**COX4-associated proteins in COX17-knockout versus wild-type HEK293 cells**

FLAG-tagged COX4, a core subunit of cytochrome c oxidase (Complex IV), was pulled down from HEK293 cells lacking COX17 and from wild-type cells. COX17 is a copper chaperone of the intermembrane space that delivers copper for the COX2 module of Complex IV. Its loss impairs Complex IV assembly.

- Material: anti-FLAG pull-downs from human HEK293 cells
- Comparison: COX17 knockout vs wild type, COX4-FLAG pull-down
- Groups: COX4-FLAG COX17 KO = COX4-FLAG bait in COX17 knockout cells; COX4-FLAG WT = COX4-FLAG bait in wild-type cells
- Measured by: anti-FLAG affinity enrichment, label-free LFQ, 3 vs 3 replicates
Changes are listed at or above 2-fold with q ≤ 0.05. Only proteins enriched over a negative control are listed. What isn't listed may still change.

Of 1004 proteins compared, 34 were higher and 16 lower in “COX4-FLAG COX17 KO” than in “COX4-FLAG WT”.

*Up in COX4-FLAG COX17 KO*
{"Gene": "NDUFA10", "Protein id": "O95299", "Factor": "6.8×", "q": "9e-06"}
{"Gene": "NDUFV1", "Protein id": "P49821", "Factor": "6.8×", "q": "4e-06"}
{"Gene": "NDUFB3", "Protein id": "O43676", "Factor": "5.6×", "q": "4e-05"}
{"Gene": "NDUFA7", "Protein id": "O95182", "Factor": "5.3×", "q": "4e-06"}
{"Gene": "NDUFB8", "Protein id": "O95169", "Factor": "5.1×", "q": "2e-05"}
{"Gene": "NDUFS1", "Protein id": "P28331", "Factor": "4.7×", "q": "3e-06"}
{"Gene": "NDUFB7", "Protein id": "P17568", "Factor": "4.7×", "q": "3e-05"}
{"Gene": "NDUFB5", "Protein id": "O43674", "Factor": "4.5×", "q": "1e-05"}
{"Gene": "NDUFV2", "Protein id": "P19404", "Factor": "4.4×", "q": "9e-06"}
{"Gene": "NDUFA12", "Protein id": "Q9UI09", "Factor": "4.3×", "q": "1e-05"}
{"Gene": "NDUFS4", "Protein id": "O43181", "Factor": "4.2×", "q": "8e-05"}
{"Gene": "CYC1", "Protein id": "P08574", "Factor": "3.9×", "q": "3e-06"}
{"Gene": "NDUFA8", "Protein id": "P51970", "Factor": "3.7×", "q": "2e-05"}
{"Gene": "NDUFS8", "Protein id": "O00217", "Factor": "3.5×", "q": 0.0006}
{"Gene": "NDUFS6", "Protein id": "O75380", "Factor": "3.3×", "q": "2e-05"}
{"Gene": "UQCRH", "Protein id": "P07919", "Factor": "3.2×", "q": "5e-05"}
{"Gene": "NDUFS3", "Protein id": "O75489", "Factor": "3.2×", "q": "1e-05"}
{"Gene": "UQCRC1", "Protein id": "P31930", "Factor": "3.2×", "q": "3e-06"}
{"Gene": "NDUFS7", "Protein id": "O75251", "Factor": "3.1×", "q": "2e-05"}
{"Gene": "UQCRC2", "Protein id": "P22695", "Factor": "3×", "q": "1e-05"}
{"Gene": "NDUFA6", "Protein id": "P56556", "Factor": "3×", "q": "5e-05"}
{"Gene": "NDUFV3", "Protein id": "P56181", "Factor": "2.8×", "q": "3e-05"}
{"Gene": "ATP5MF", "Protein id": "P56134", "Factor": "2.7×", "q": 0.002}
{"Gene": "MCU", "Protein id": "Q8NE86", "Factor": "2.7×", "q": 0.0001}
{"Gene": "UQCRFS1/UQCRFS1P1", "Protein id": "P47985", "Factor": "2.4×", "q": "4e-05"}
{"Gene": "ACAD9", "Protein id": "Q9H845", "Factor": "2.3×", "q": 0.0003}
{"Gene": "NDUFS2", "Protein id": "O75306", "Factor": "2.3×", "q": 0.008}
{"Gene": "NDUFB10", "Protein id": "O96000", "Factor": "2.3×", "q": 0.0003}
{"Gene": "NDUFB4", "Protein id": "O95168", "Factor": "2.2×", "q": 0.002}
{"Gene": "SLC25A1", "Protein id": "P53007", "Factor": "2.2×", "q": "7e-05"}
{"Gene": "MT-CO1", "Protein id": "P00395", "Factor": "2.2×", "q": 0.006}
{"Gene": "SURF1", "Protein id": "Q15526", "Factor": "2.1×", "q": 0.001}
{"Gene": "OCIAD1", "Protein id": "Q9NX40", "Factor": "2.1×", "q": "8e-05"}
{"Gene": "AGK", "Protein id": "Q53H12", "Factor": "2×", "q": 0.009}

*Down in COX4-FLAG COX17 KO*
{"Gene name": "LYRM4", "Accession": "Q9HD34", "Factor": "5×", "q": 0.0002}
{"Gene name": "COX6B1", "Accession": "P14854", "Factor": "4.2×", "q": 0.002}
{"Gene name": "EIF3K", "Accession": "Q9UBQ5", "Factor": "3.7×", "q": 0.0006}
{"Gene name": "RPS21", "Accession": "P63220", "Factor": "2.8×", "q": 0.02}
{"Gene name": "SLIRP", "Accession": "Q9GZT3", "Factor": "2.6×", "q": "7e-05"}
{"Gene name": "MRPS6", "Accession": "P82932", "Factor": "2.6×", "q": "7e-05"}
{"Gene name": "RPS28", "Accession": "P62857", "Factor": "2.4×", "q": 0.02}
{"Gene name": "PRDX2", "Accession": "P32119", "Factor": "2.4×", "q": 0.03}
{"Gene name": "DAZAP1", "Accession": "Q96EP5", "Factor": "2.3×", "q": 0.0006}
{"Gene name": "MRPL52", "Accession": "Q86TS9", "Factor": "2.2×", "q": 0.001}
{"Gene name": "COX7B", "Accession": "P24311", "Factor": "2.2×", "q": 0.01}
{"Gene name": "ATP5ME", "Accession": "P56385", "Factor": "2.2×", "q": 0.01}
{"Gene name": "DIABLO", "Accession": "Q9NR28", "Factor": "2.1×", "q": 0.002}
{"Gene name": "MRPL50", "Accession": "Q8N5N7", "Factor": "2×", "q": 0.0009}
{"Gene name": "ATP5F1EP2/ATP5F1E", "Accession": "Q5VTU8", "Factor": "2×", "q": 0.01}

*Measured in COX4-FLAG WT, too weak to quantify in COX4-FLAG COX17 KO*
{"Gene": "YBEY", "Accession": "P58557", "Replicates detected": "3/3"}

Without COX17, many Complex I (NDUF) subunits and Complex III subunits (UQCRC1, UQCRC2, CYC1, Rieske) co-purify more with COX4. Smaller Complex IV subunits such as COX6B1 and COX7B co-purify less, which fits a shift in how COX4 is distributed among assembly intermediates and supercomplexes. Mitochondrial ribosome and RNA-binding proteins (SLIRP, MRPS6, MRPL50, MRPL52) are also lower.